LDBPK_120410 – Uncharacterized protein in Leishmania donovani [E9BB21]

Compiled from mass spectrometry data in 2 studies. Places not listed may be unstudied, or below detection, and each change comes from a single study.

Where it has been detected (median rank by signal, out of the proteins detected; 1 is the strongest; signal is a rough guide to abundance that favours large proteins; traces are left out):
- axenic amastigotes; rank 1700 of 2500 (1 study)
- cultured cells; rank 2900 of 5900 (1 study)

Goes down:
- 48 h putrescine starvation vs putrescine-supplemented 0 h — Leishmania donovani ornithine decarboxylase deletion (del-odc) promastigotes — 1.5-fold (n=3)